**SFA1 – S-(hydroxymethyl)glutathione dehydrogenase, Saccharomyces cerevisiae**

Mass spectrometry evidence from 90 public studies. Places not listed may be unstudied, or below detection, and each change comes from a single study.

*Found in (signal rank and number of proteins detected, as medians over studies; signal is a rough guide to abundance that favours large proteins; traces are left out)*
• meiotic cells | rank 660 of 2600 (1 study)
• cultured cells | rank 720 of 3000 (84 studies, middle half 530 to 840)
• colonies | rank 1100 of 2500 (1 study)

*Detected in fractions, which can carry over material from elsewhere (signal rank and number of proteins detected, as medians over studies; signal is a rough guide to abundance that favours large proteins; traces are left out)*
• cultured cells, cytosol | rank 480 of 2600 (1 study)
• cultured cells, soluble fraction | rank 580 of 2700 (2 studies, 470 to 680)
• cultured cells, chromatin | rank 1000 of 4000 (1 study)

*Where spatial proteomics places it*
• cytosol | yeast cells

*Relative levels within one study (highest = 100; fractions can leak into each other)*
• fractions of cultured cells: whole 100, crude membranes 20, ER membranes, Rtn1 immunoisolation 19, carbonate-washed membranes 11
• fractions of cultured cells: 50 kDa filter retentate 100, 100 kDa filter retentate 63, 30 kDa filter retentate 14
• fractions of cultured cells: cytosol 100, 3,000 g pellet 25, 1,000 g pellet 21, 12,000 g pellet 20, down to 78,000 g pellet 1

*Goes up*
• chromatin fraction of alpha-factor G1-arrested Saccharomyces cerevisiae cells | Zeocin vs untreated, in wild-type cells | 1.5× (n=3)
• Saccharomyces cerevisiae cells | 42 °C for 60 min vs 25 °C, Hsf1-depleted Msn2/4-deleted cells | 1.7× (n=3)
• Saccharomyces cerevisiae cells | 37 °C for 60 min vs 25 °C, Hsf1-depleted Msn2/4-deleted cells | 1.5× (n=3)
• Saccharomyces cerevisiae cells | Hsf1 depletion with Msn2/Msn4 deletion vs wild type, at 37 °C for 60 min | 2× (n=3)
• Saccharomyces cerevisiae anchor-away strain cells | 42 °C for 30 min vs 25 °C, Hsf1-depleted Msn2/4-deleted cells | 1.6× (n=3)
• clarified lysate of Saccharomyces cerevisiae BY4742 cells from log-phase culture | desiccated and rehydrated soluble fraction vs total lysate | 1.6× (n=3)
• haploid Saccharomyces cerevisiae cells grown in SCD medium | prior heat shock vs no heat shock, 1 h glucose starvation | 2.1× (n=4)

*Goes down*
• sucrose gradient fractions of formaldehyde-crosslinked cytoplasmic extracts from Saccharomyces cerevisiae BY4741 cells | 0.45 mM H2O2 (15 min) vs untreated, monosome fraction | 2.5× (n=4)
• sucrose gradient fractions of formaldehyde-crosslinked cytoplasmic extracts from Saccharomyces cerevisiae BY4741 cells | 10 mM 3-AT (15 min) vs untreated, monosome fraction | 6.2× (n=4)

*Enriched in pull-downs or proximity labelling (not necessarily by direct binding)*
• anti-HA pull-downs from Saccharomyces cerevisiae cell lysates | HA-PUB1 WT pull-down vs background control pull-down | 4.1× (n=5)
• anti-HA pull-downs from Saccharomyces cerevisiae cell lysates | HA-PUB1 mutant N pull-down vs background control pull-down | 2.5× (n=5)